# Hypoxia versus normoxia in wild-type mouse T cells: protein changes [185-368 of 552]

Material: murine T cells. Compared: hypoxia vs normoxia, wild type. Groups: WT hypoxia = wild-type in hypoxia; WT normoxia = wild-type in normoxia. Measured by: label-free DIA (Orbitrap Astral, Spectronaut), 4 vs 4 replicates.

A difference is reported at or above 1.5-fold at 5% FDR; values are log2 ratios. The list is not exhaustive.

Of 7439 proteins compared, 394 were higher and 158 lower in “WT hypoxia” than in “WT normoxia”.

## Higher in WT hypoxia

| Symbol | Log2 fold change | Same direction in |
| --- | --- | --- |
| Fzd7 | +1.4 | 4/4 |
| Neil2 | +1.3 | 4/4 |
| Slc7a5 | +1.3 | 4/4 |
| Agpat5 | +1.3 | 4/4 |
| Cd93 | +1.3 | 4/4 |
| Slco4a1 | +1.3 | 4/4 |
| Insr | +1.3 | 4/4 |
| Itga3 | +1.3 | 4/4 |
| Rhbdf2 | +1.3 | 4/4 |
| Zdhhc15 | +1.3 | 4/4 |
| Gramd1b | +1.3 | 4/4 |
| Mmadhc | +1.3 | 4/4 |
| Kcnq5 | +1.3 | 4/4 |
| Cd44 | +1.3 | 4/4 |
| Gzmg | +1.3 | 4/4 |
| Rgs1 | +1.3 | 4/4 |
| Gem | +1.3 | 4/4 |
| Prr11 | +1.3 | 4/4 |
| Spag1 | +1.3 | 4/4 |
| Csnk1g1 | +1.3 | 4/4 |
| Pisd | +1.3 | 4/4 |
| Ech1 | +1.3 | 4/4 |
| Sfn | +1.3 | 4/4 |
| Gnai3 | +1.2 | 4/4 |
| Tmx2 | +1.2 | 4/4 |
| Cth | +1.2 | 4/4 |
| Rftn1 | +1.2 | 4/4 |
| Alcam | +1.2 | 4/4 |
| Tmem129 | +1.2 | 4/4 |
| Pacc1 | +1.2 | 4/4 |
| Ralb | +1.2 | 4/4 |
| Fgr | +1.2 | 4/4 |
| Tnfrsf8 | +1.2 | 4/4 |
| Abcb6 | +1.2 | 4/4 |
| Kiaa1671 | +1.2 | 4/4 |
| Sall2 | +1.2 | 4/4 |
| Ccny | +1.2 | 4/4 |
| Ero1a | +1.2 | 4/4 |
| Gpr141 | +1.2 | 4/4 |
| Cers6 | +1.2 | 4/4 |
| Pign | +1.2 | 4/4 |
| Mgmt | +1.2 | 4/4 |
| Kif20a | +1.2 | 4/4 |
| P10404 | +1.2 | 4/4 |
| Spin4 | +1.1 | 4/4 |
| Slc16a1 | +1.1 | 4/4 |
| Mgat5 | +1.1 | 4/4 |
| Slamf1 | +1.1 | 4/4 |
| Adam8 | +1.1 | 4/4 |
| Gtse1 | +1.1 | 4/4 |
| ENSEMBL | +1.1 | 4/4 |
| Xylt2 | +1.1 | 4/4 |
| P4ha2 | +1.1 | 4/4 |
| Clcn3 | +1.1 | 4/4 |
| Asph | +1.1 | 4/4 |
| Reep1 | +1.1 | 4/4 |
| Stc2 | +1.1 | 4/4 |
| Crim1 | +1.1 | 4/4 |
| Tor4a | +1.1 | 4/4 |
| Tgoln1 | +1.1 | 4/4 |
| Tnfsf10 | +1.1 | 4/4 |
| Prkd2 | +1.1 | 4/4 |
| Tmem175 | +1.1 | 4/4 |
| Cd96 | +1.1 | 4/4 |
| Sema4a | +1.1 | 4/4 |
| Pon3 | +1.1 | 4/4 |
| Cd8a | +1.1 | 4/4 |
| Uxs1 | +1.1 | 4/4 |
| Ccnyl1 | +1.1 | 4/4 |
| St14 | +1.1 | 4/4 |
| Mfn1 | +1.1 | 4/4 |
| Pi4k2a | +1.1 | 4/4 |
| Fam83d | +1.1 | 4/4 |
| Gde1 | +1.1 | 4/4 |
| Piga | +1.1 | 4/4 |
| Creld1 | +1.0 | 4/4 |
| Dpy19l1 | +1.0 | 4/4 |
| Gsdme | +1.0 | 4/4 |
| Ikbip | +1.0 | 4/4 |
| Dennd11 | +1.0 | 4/4 |
| Fam3c | +1.0 | 4/4 |
| Pip4p2 | +1.0 | 4/4 |
| Cd82 | +1.0 | 4/4 |
| Hk1 | +1.0 | 4/4 |
| Cd8b | +1.0 | 4/4 |
| Tmem38b | +1.0 | 4/4 |
| Irf4 | +1.0 | 4/4 |
| Sytl2 | +1.0 | 4/4 |
| Il3ra | +1.0 | 4/4 |
| Gk5 | +1.0 | 4/4 |
| Cdkal1 | +1.0 | 4/4 |
| Fam241a | +1.0 | 4/4 |
| Sqstm1 | +1.0 | 4/4 |
| Sgo2a | +1.0 | 4/4 |
| Fcer1g | +1.0 | 4/4 |
| St8sia1 | +1.0 | 4/4 |
| Ckap2 | +1.0 | 4/4 |
| Sgo1 | +1.0 | 4/4 |
| Hmgcr | +1.0 | 4/4 |
| Gzmd | +0.9 | 4/4 |
| Pigp | +0.9 | 4/4 |
| Gas2l3 | +0.9 | 4/4 |
| Gbe1 | +0.9 | 4/4 |
| Entpd6 | +0.9 | 4/4 |
| H2-Q8 | +0.9 | 4/4 |
| Ly6g5b | +0.9 | 4/4 |
| Fam20b | +0.9 | 4/4 |
| Tmem168 | +0.9 | 4/4 |
| Galnt1 | +0.9 | 4/4 |
| Snap23 | +0.9 | 4/4 |
| Ldlrap1 | +0.9 | 4/4 |
| Kif23 | +0.9 | 4/4 |

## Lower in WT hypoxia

| Gene | Log2 fold change | Same direction in |
| --- | --- | --- |
| Pea15 | -0.8 | 4/4 |
| Chmp4b | -0.8 | 4/4 |
| Mcrip1 | -0.8 | 4/4 |
| Q9D937 | -0.7 | 4/4 |
| Hmgb2 | -0.7 | 4/4 |
| Crcp | -0.7 | 4/4 |
| Syce2 | -0.7 | 4/4 |
| Pdlim1 | -0.7 | 4/4 |
| Ncoa3 | -0.7 | 4/4 |
| Slbp | -0.7 | 4/4 |
| Atxn3 | -0.7 | 4/4 |
| Atxn7l3b | -0.7 | 4/4 |
| Ddb2 | -0.7 | 4/4 |
| Hypk | -0.7 | 4/4 |
| Abi2 | -0.7 | 4/4 |
| Aptx | -0.7 | 4/4 |
| Dennd5a | -0.7 | 4/4 |
| Ccdc12 | -0.7 | 4/4 |
| Iqgap2 | -0.7 | 4/4 |
| Ftsj1 | -0.7 | 4/4 |
| Dph6 | -0.7 | 4/4 |
| Mvk | -0.7 | 4/4 |
| Hmgb3 | -0.7 | 4/4 |
| Acat2 | -0.7 | 4/4 |
| Sfr1 | -0.7 | 4/4 |
| Idi1 | -0.7 | 4/4 |
| Gabarapl2 | -0.7 | 4/4 |
| Utp14b | -0.7 | 4/4 |
| H2bc18 | -0.7 | 4/4 |
| Cnn2 | -0.7 | 4/4 |
| Nudcd3 | -0.7 | 4/4 |
| Paxx | -0.7 | 4/4 |
| Bud23 | -0.7 | 4/4 |
| Mrtfb | -0.7 | 4/4 |
| Hmgb1 | -0.7 | 4/4 |
| Tbca | -0.7 | 4/4 |
| Kif7 | -0.7 | 4/4 |
| Tma7 | -0.7 | 4/4 |
| Cndp2 | -0.7 | 4/4 |
| Rasgrp2 | -0.7 | 4/4 |
| Asrgl1 | -0.7 | 4/4 |
| Psmb10 | -0.7 | 4/4 |
| Fkbp3 | -0.7 | 4/4 |
| Crmp1 | -0.6 | 4/4 |
| Klhdc4 | -0.6 | 4/4 |
| Coro7 | -0.6 | 4/4 |
| Zfand1 | -0.6 | 4/4 |
| Btf3 | -0.6 | 4/4 |
| Fam177a1 | -0.6 | 4/4 |
| Pycr3 | -0.6 | 4/4 |
| Fam169b | -0.6 | 4/4 |
| Mvb12a | -0.6 | 4/4 |
| Pcyt2 | -0.6 | 4/4 |
| Hacl1 | -0.6 | 4/4 |
| Nabp2 | -0.6 | 4/4 |
| Mier1 | -0.6 | 4/4 |
| Taldo1 | -0.6 | 4/4 |
| Surf2 | -0.6 | 4/4 |
| Dok2 | -0.6 | 4/4 |
| Psme3 | -0.6 | 4/4 |
| Prim2 | -0.6 | 4/4 |
| Arhgap15 | -0.6 | 4/4 |
| Malt1 | -0.6 | 4/4 |
| Cdc34 | -0.6 | 4/4 |
| Dpp8 | -0.6 | 4/4 |
| Fli1 | -0.6 | 4/4 |
| Adprh | -0.6 | 4/4 |
| Fau | -0.6 | 4/4 |
| Tbcb | -0.6 | 4/4 |
| Pdxk | -0.6 | 4/4 |
| Map6 | -0.6 | 4/4 |
| Arhgef18 | -0.6 | 4/4 |